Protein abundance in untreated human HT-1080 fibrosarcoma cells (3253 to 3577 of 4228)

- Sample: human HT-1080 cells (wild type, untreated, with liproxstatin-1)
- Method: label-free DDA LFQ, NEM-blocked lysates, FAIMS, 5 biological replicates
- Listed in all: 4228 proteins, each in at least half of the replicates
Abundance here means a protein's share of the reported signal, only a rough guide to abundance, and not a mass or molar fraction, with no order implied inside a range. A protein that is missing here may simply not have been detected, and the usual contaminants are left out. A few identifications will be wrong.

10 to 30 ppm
- ABI2 – Abl interactor 2
- ACAD11 – Acyl-CoA dehydrogenase family member 11
- ACBD6 – Acyl-CoA-binding domain-containing protein 6
- ACTR5 – Actin-related protein 5
- AGO2 – Protein argonaute-2
- AIDA – Axin interactor, dorsalization-associated protein
- ALDH2 – Aldehyde dehydrogenase, mitochondrial
- ANAPC2 – Anaphase-promoting complex subunit 2
- ANAPC4 – Anaphase-promoting complex subunit 4
- ANKRD17 – Ankyrin repeat domain-containing protein 17
- ANKRD52 – Serine/threonine-protein phosphatase 6 regulatory ankyrin repeat subunit C
- AP1S2 – AP-1 complex subunit sigma-2
- APIP – Methylthioribulose-1-phosphate dehydratase
- APOOL – MICOS complex subunit MIC27
- ARFGEF2 – Brefeldin A-inhibited guanine nucleotide-exchange protein 2
- ARHGAP35 – Rho GTPase-activating protein 35
- ARID2 – AT-rich interactive domain-containing protein 2
- ASF1B – Histone chaperone ASF1B
- ASH2L – Set1/Ash2 histone methyltransferase complex subunit ASH2
- ATP13A1 – Endoplasmic reticulum transmembrane helix translocase
- ATP6AP1 – V-type proton ATPase subunit S1
- B3GAT3 – Galactosylgalactosylxylosylprotein 3-beta-glucuronosyltransferase 3
- B3GLCT – Beta-1,3-glucosyltransferase
- BCS1L – Mitochondrial chaperone BCS1
- BICD2 – Protein bicaudal D homolog 2
- BOD1L1 – Biorientation of chromosomes in cell division protein 1-like 1
- BRAT1 – Integrator complex assembly factor BRAT1
- BRD9 – Bromodomain-containing protein 9
- BUB1 – Mitotic checkpoint serine/threonine-protein kinase BUB1
- C5orf22 – UPF0489 protein C5orf22
- CAP2 – Adenylyl cyclase-associated protein 2
- CDC16 – Cell division cycle protein 16 homolog
- CDC23 – Cell division cycle protein 23 homolog
- CDC42EP2 – Cdc42 effector protein 2
- CDC42EP3 – Cdc42 effector protein 3
- CDC7 – Cell division cycle 7-related protein kinase
- CDK13 – Cyclin-dependent kinase 13
- CDK8/CDK19 – Cyclin-dependent kinase 8
- CEPT1 – Choline/ethanolaminephosphotransferase 1
- CHMP5 – Charged multivesicular body protein 5
- CHRAC1 – Chromatin accessibility complex protein 1
- CIZ1 – Cip1-interacting zinc finger protein
- CLK3 – Dual specificity protein kinase CLK3
- CLMN – Calmin
- CLPP – ATP-dependent Clp protease proteolytic subunit, mitochondrial
- CMTR1 – Cap-specific mRNA (nucleoside-2'-O-)-methyltransferase 1
- CNOT10 – CCR4-NOT transcription complex subunit 10
- COG1 – Conserved oligomeric Golgi complex subunit 1
- COG2 – Conserved oligomeric Golgi complex subunit 2
- COL6A1 – Collagen alpha-1(VI) chain
- COMMD9 – COMM domain-containing protein 9
- CPSF4 – Cleavage and polyadenylation specificity factor subunit 4
- CSNK1D – Casein kinase I isoform delta
- CTDP1 – RNA polymerase II subunit A C-terminal domain phosphatase
- CTNNAL1 – Alpha-catulin
- CUSTOS – Protein CUSTOS
- CUTC – Copper homeostasis protein cutC homolog
- CWF19L1 – CWF19-like protein 1
- CYBC1 – Cytochrome b-245 chaperone 1
- CYFIP2 – Cytoplasmic FMR1-interacting protein 2
- CYRIA – CYFIP-related Rac1 interactor A
- DAB2 – Disabled homolog 2
- DCK – Deoxycytidine kinase
- DCP1B – mRNA-decapping enzyme 1B
- DCTN5 – Dynactin subunit 5
- DDX41 – Probable ATP-dependent RNA helicase DDX41
- DDX55 – ATP-dependent RNA helicase DDX55
- DEGS1 – Sphingolipid delta(4)-desaturase DES1
- DENND4C – DENN domain-containing protein 4C
- DHX57 – Putative ATP-dependent RNA helicase DHX57
- DIPK2A – Divergent protein kinase domain 2A
- DIS3L2 – DIS3-like exonuclease 2
- DOCK4 – Dedicator of cytokinesis protein 4
- EDIL3 – EGF-like repeat and discoidin I-like domain-containing protein 3
- EEFSEC – Selenocysteine-specific elongation factor
- EHBP1L1 – EH domain-binding protein 1-like protein 1
- EHMT2 – Histone-lysine N-methyltransferase EHMT2
- EIF2AK4 – eIF-2-alpha kinase GCN2
- EIF4G3 – Eukaryotic translation initiation factor 4 gamma 3
- ELF1 – ETS-related transcription factor Elf-1
- ELP4 – Elongator complex protein 4
- EMC3 – ER membrane protein complex subunit 3
- EML3 – Echinoderm microtubule-associated protein-like 3
- EOGT – EGF domain-specific O-linked N-acetylglucosamine transferase
- EPHX1 – Epoxide hydrolase 1
- EPM2AIP1 – EPM2A-interacting protein 1
- ERCC3 – General transcription and DNA repair factor IIH helicase/translocase subunit XPB
- ERCC5 – DNA excision repair protein ERCC-5
- EXOC8 – Exocyst complex component 8
- EZH2 – Histone-lysine N-methyltransferase EZH2
- FAHD1 – Oxaloacetate tautomerase FAHD1, mitochondrial
- FAM111B – Serine protease FAM111B
- FAM162A – Protein FAM162A
- FERMT1 – Fermitin family homolog 1
- FLI1 – Friend leukemia integration 1 transcription factor
- FMNL2 – Formin-like protein 2
- FRYL – Protein furry homolog-like
- FUT8 – Alpha-(1,6)-fucosyltransferase
- FYCO1 – FYVE and coiled-coil domain-containing protein 1
- GAMT – Guanidinoacetate N-methyltransferase
- GCLC – Glutamate--cysteine ligase catalytic subunit
- GGA2 – ADP-ribosylation factor-binding protein GGA2
- GINS4 – DNA replication complex GINS protein SLD5
- GMNN – Geminin
- GMPPB – Mannose-1-phosphate guanylyltransferase catalytic subunit beta
- GOLGA2 – Golgin subfamily A member 2
- GPAA1 – GPI-anchor transamidase component GPAA1
- GPN3 – GPN-loop GTPase 3
- GSDMD – Gasdermin-D
- GSK3A – Glycogen synthase kinase-3 alpha
- GSTZ1 – Maleylacetoacetate isomerase
- GTF2E2 – Transcription initiation factor IIE subunit beta
- GTF3C3 – General transcription factor 3C polypeptide 3
- HAUS6 – HAUS augmin-like complex subunit 6
- HDAC7 – Histone deacetylase 7
- HEATR3 – HEAT repeat-containing protein 3
- HLCS – Biotin--protein ligase
- HS2ST1 – Heparan sulfate 2-O-sulfotransferase 1
- HSD17B7 – 3-keto-steroid reductase/17-beta-hydroxysteroid dehydrogenase 7
- HTRA2 – Serine protease HTRA2, mitochondrial
- ICMT – Protein-S-isoprenylcysteine O-methyltransferase
- IGBP1 – Immunoglobulin-binding protein 1
- ILVBL – 2-hydroxyacyl-CoA lyase 2
- INTS1 – Integrator complex subunit 1
- INTS2 – Integrator complex subunit 2
- IRF2BPL – Probable E3 ubiquitin-protein ligase IRF2BPL
- IRGQ – Immunity-related GTPase family Q protein
- IRS2 – Insulin receptor substrate 2
- ISG20L2 – Interferon-stimulated 20 kDa exonuclease-like 2
- ISY1 – Pre-mRNA-splicing factor ISY1 homolog
- ITCH – E3 ubiquitin-protein ligase Itchy homolog
- ITM2B – Integral membrane protein 2B
- KANK2 – KN motif and ankyrin repeat domain-containing protein 2
- KAT7 – Histone acetyltransferase KAT7
- KDELR2 – ER lumen protein-retaining receptor 2
- KDM5C – Lysine-specific demethylase 5C
- KIF20A – Kinesin-like protein KIF20A
- KIF22 – Kinesin-like protein KIF22
- KNTC1 – Kinetochore-associated protein 1
- KYAT3 – Kynurenine--oxoglutarate transaminase 3
- LCLAT1 – Lysocardiolipin acyltransferase 1
- LLGL1 – Lethal(2) giant larvae protein homolog 1
- LPCAT1 – Lysophosphatidylcholine acyltransferase 1
- LRBA – Lipopolysaccharide-responsive and beige-like anchor protein
- LRRC8C – Volume-regulated anion channel subunit LRRC8C
- LZTFL1 – Leucine zipper transcription factor-like protein 1
- MADD – MAP kinase-activating death domain protein
- MAN2A1 – Alpha-mannosidase 2
- MAP2K4 – Dual specificity mitogen-activated protein kinase kinase 4
- MAPK3 – Mitogen-activated protein kinase 3
- MASTL – Serine/threonine-protein kinase greatwall
- MBD2 – Methyl-CpG-binding domain protein 2
- MCCC1 – Methylcrotonoyl-CoA carboxylase subunit alpha, mitochondrial
- MED1 – Mediator of RNA polymerase II transcription subunit 1
- MICAL3 – [F-actin]-monooxygenase MICAL3
- MMADHC – Cobalamin trafficking protein CblD
- MMUT – Methylmalonyl-CoA mutase, mitochondrial
- MORC2 – ATPase MORC2
- MRPL10 – Large ribosomal subunit protein uL10m
- MRPL16 – Large ribosomal subunit protein uL16m
- MRPL22 – Large ribosomal subunit protein uL22m
- MRPL38 – Large ribosomal subunit protein mL38
- MRPS10 – Small ribosomal subunit protein uS10m
- MTIF2 – Translation initiation factor IF-2, mitochondrial
- MTPAP – Poly(A) RNA polymerase, mitochondrial
- MTR – Methionine synthase
- MTX1 – Metaxin-1
- MYL6B – Myosin light chain 6B
- MYO18A – Unconventional myosin-XVIIIa
- MYO5B – Unconventional myosin-Vb
- NAA20 – N-alpha-acetyltransferase 20
- NAA35 – N-alpha-acetyltransferase 35, NatC auxiliary subunit
- NAB2/NAB1 – NGFI-A-binding protein 2
- NADK2 – NAD kinase 2, mitochondrial
- NAV1 – Neuron navigator 1
- NBAS – NBAS subunit of NRZ tethering complex
- NCS1 – Neuronal calcium sensor 1
- NDUFA11 – NADH dehydrogenase [ubiquinone] 1 alpha subcomplex subunit 11
- NFKBIE – NF-kappa-B inhibitor epsilon
- NKTR – NK-tumor recognition protein
- NME7 – Nucleoside diphosphate kinase homolog 7
- NMT2 – Glycylpeptide N-tetradecanoyltransferase 2
- NRP2 – Neuropilin-2
- NSD2 – Histone-lysine N-methyltransferase NSD2
- NT5C – 5'(3')-deoxyribonucleotidase, cytosolic type
- NT5DC2 – 5'-nucleotidase domain-containing protein 2
- NT5DC3 – 5'-nucleotidase domain-containing protein 3
- NUDT16L1 – Tudor-interacting repair regulator protein
- NUDT9 – ADP-ribose pyrophosphatase, mitochondrial
- NUMBL – Numb-like protein
- ODR4 – Protein odr-4 homolog
- OSBPL6 – Oxysterol-binding protein-related protein 6
- OTUD6B – Deubiquitinase OTUD6B
- P3H4 – Endoplasmic reticulum protein SC65
- PACSIN3 – Protein kinase C and casein kinase substrate in neurons protein 3
- PANK4 – 4'-phosphopantetheine phosphatase
- PARVB – Beta-parvin
- PCCA – Propionyl-CoA carboxylase alpha chain, mitochondrial
- PCCB – Propionyl-CoA carboxylase beta chain, mitochondrial
- PCF11 – Pre-mRNA cleavage complex 2 protein Pcf11
- PDPK1 – 3-phosphoinositide-dependent protein kinase 1
- PDXDC1 – Pyridoxal-dependent decarboxylase domain-containing protein 1
- PEX16 – Peroxisomal membrane protein PEX16
- PHIP – PH-interacting protein
- PHLDB2 – Pleckstrin homology-like domain family B member 2
- PIP4K2C – Phosphatidylinositol 5-phosphate 4-kinase type-2 gamma
- PLK1 – Serine/threonine-protein kinase PLK1
- PMVK – Phosphomevalonate kinase
- PNPLA6 – Patatin-like phospholipase domain-containing protein 6
- POLD3 – DNA polymerase delta subunit 3
- POLR2I – DNA-directed RNA polymerase II subunit RPB9
- POP4 – Ribonuclease P protein subunit p29
- PPIG – Peptidyl-prolyl cis-trans isomerase G
- PPM1B – Protein phosphatase 1B
- PPP4R3B – Serine/threonine-protein phosphatase 4 regulatory subunit 3B
- PRC1 – Protein regulator of cytokinesis 1
- PREB – Guanine nucleotide-exchange factor SEC12
- PRIM1 – DNA primase small subunit
- PSMG4 – Proteasome assembly chaperone 4
- PTBP2 – Polypyrimidine tract-binding protein 2
- RABIF – Guanine nucleotide exchange factor MSS4
- RAF1 – RAF proto-oncogene serine/threonine-protein kinase
- RALBP1 – RalA-binding protein 1
- RANBP6 – Ran-binding protein 6
- RASA3 – Ras GTPase-activating protein 3
- RBM15B – Putative RNA-binding protein 15B
- RBM7 – RNA-binding protein 7
- RBPJ – Recombining binding protein suppressor of hairless
- RCOR1 – REST corepressor 1
- RETREG2 – Reticulophagy regulator 2
- RETSAT – All-trans-retinol 13,14-reductase
- RIPK1 – Receptor-interacting serine/threonine-protein kinase 1
- RP2 – Protein XRP2
- RPP25L – Ribonuclease P protein subunit p25-like protein
- RPRD1A – Regulation of nuclear pre-mRNA domain-containing protein 1A
- RRAGB/RRAGA – Ras-related GTP-binding protein B
- RRAGC – Ras-related GTP-binding protein C
- RSBN1 – Lysine-specific demethylase 9
- SACS – Sacsin
- SATB2/SATB1 – DNA-binding protein SATB2
- SCAF1 – Splicing factor, arginine/serine-rich 19
- SDHC – Succinate dehydrogenase cytochrome b560 subunit, mitochondrial
- SEC24D – Protein transport protein Sec24D
- SENP3 – Sentrin-specific protease 3
- SEPTIN6 – Septin-6
- SHC1 – SHC-transforming protein 1
- SHMT1 – Serine hydroxymethyltransferase, cytosolic
- SIPA1L1 – Signal-induced proliferation-associated 1-like protein 1
- SKIC3 – Superkiller complex protein 3
- SLC43A3 – Equilibrative nucleobase transporter 1
- SLMAP – Sarcolemmal membrane-associated protein
- SMG8 – Nonsense-mediated mRNA decay factor SMG8
- SMG9 – Nonsense-mediated mRNA decay factor SMG9
- SNAP29 – Synaptosomal-associated protein 29
- SNTB2 – Beta-2-syntrophin
- SNX12 – Sorting nexin-12
- SPECC1L – Cytospin-A
- SPG21 – Maspardin
- SPRY4 – Protein sprouty homolog 4
- SQLE – Squalene monooxygenase
- SRGAP2/SRGAP2C/SRGAP2B – SLIT-ROBO Rho GTPase-activating protein 2
- STK38L – Serine/threonine-protein kinase 38-like
- STXBP1 – Syntaxin-binding protein 1
- SUMF2 – Inactive C-alpha-formylglycine-generating enzyme 2
- TAOK3 – Serine/threonine-protein kinase TAO3
- TAP2 – Antigen peptide transporter 2
- TASOR – Protein TASOR
- TBC1D22A – TBC1 domain family member 22A
- TBC1D9B – TBC1 domain family member 9B
- TCF20 – Transcription factor 20
- TK1 – Thymidine kinase, cytosolic
- TMEM126A – Transmembrane protein 126A
- TMEM165 – Putative divalent cation/proton antiporter TMEM165
- TMEM209 – Transmembrane protein 209
- TMEM245 – Transmembrane protein 245
- TMEM87A – Transmembrane protein 87A
- TMF1 – TATA element modulatory factor
- TMX4 – Thioredoxin-related transmembrane protein 4
- TNPO2 – Transportin-2
- TNS1 – Tensin-1
- TOP3A – DNA topoisomerase 3-alpha
- TPM2 – Tropomyosin beta chain
- TPMT – Thiopurine S-methyltransferase
- TRABD – TraB domain-containing protein
- TRAPPC2/TRAPPC2B – Trafficking protein particle complex subunit 2
- TRIM65 – E3 ubiquitin-protein ligase TRIM65
- TRRAP – Transformation/transcription domain-associated protein
- TRUB1 – Pseudouridylate synthase TRUB1
- TTK – Dual specificity protein kinase TTK
- TUT7 – Terminal uridylyltransferase 7
- UACA – Uveal autoantigen with coiled-coil domains and ankyrin repeats
- UAP1L1 – UDP-N-acetylhexosamine pyrophosphorylase-like protein 1
- UBE2D1/UBE2D4 – Ubiquitin-conjugating enzyme E2 D1
- UBE2G1 – Ubiquitin-conjugating enzyme E2 G1
- UBE2R2 – Ubiquitin-conjugating enzyme E2 R2
- UBE4A – Ubiquitin conjugation factor E4 A
- UBR1 – E3 ubiquitin-protein ligase UBR1
- UPF2 – Regulator of nonsense transcripts 2
- UQCC1 – Ubiquinol-cytochrome c reductase complex assembly factor 1
- UTRN – Utrophin
- VPS13C – Intermembrane lipid transfer protein VPS13C
- VPS16 – Vacuolar protein sorting-associated protein 16 homolog
- VPS18 – Vacuolar protein sorting-associated protein 18 homolog
- VPS28 – Vacuolar protein sorting-associated protein 28 homolog
- VPS35L – VPS35 endosomal protein-sorting factor-like
- VPS36 – Vacuolar protein-sorting-associated protein 36
- VPS72 – Vacuolar protein sorting-associated protein 72 homolog
- WASHC4 – WASH complex subunit 4
- WDHD1 – WD repeat and HMG-box DNA-binding protein 1
- WDR48 – WD repeat-containing protein 48
- WDR55 – WD repeat-containing protein 55
- XPO4 – Exportin-4
- XPO6 – Exportin-6
- XRCC4 – DNA repair protein XRCC4
- YOD1 – Ubiquitin thioesterase OTU1
- YPEL5 – Protein yippee-like 5
- ZBTB11 – Zinc finger and BTB domain-containing protein 11
- ZC3H7A – Zinc finger CCCH domain-containing protein 7A
- ZEB1 – Zinc finger E-box-binding homeobox 1
- ZFYVE1 – Zinc finger FYVE domain-containing protein 1
- ZFYVE16 – Zinc finger FYVE domain-containing protein 16
- ZNF280C – Zinc finger protein 280C
- ZNF767P/ZNF282/ZNF746/… – Protein ZNF767
- ZNF768 – Zinc finger protein 768
- ZNF800 – Zinc finger protein 800